**ZMO0974, Hopanoid biosynthesis associated protein HpnK, Zymomonas mobilis**

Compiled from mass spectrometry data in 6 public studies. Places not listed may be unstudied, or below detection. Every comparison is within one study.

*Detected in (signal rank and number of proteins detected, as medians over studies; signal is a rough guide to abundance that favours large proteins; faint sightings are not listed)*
- cultured cells: no. 510 of 1500 (6 studies, 470 to 620)

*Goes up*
- Zymomonas mobilis ZM4 cells grown in rich medium with glucose | aerobic vs anaerobic growth, rich medium, stationary phase | 1.6× (n=3)
- Zymomonas mobilis ZM4 cultures grown anaerobically | 0.15 M isobutanol vs untreated minimal medium | 2.3× (n=4)

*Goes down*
- extracellular fraction (culture supernatant) of Zymomonas mobilis ZM4 expressing Caulobacter crescentus glycosyl hydrolase GH3 | sucrose-adapted growth vs glucose growth | 1.5× (n=3)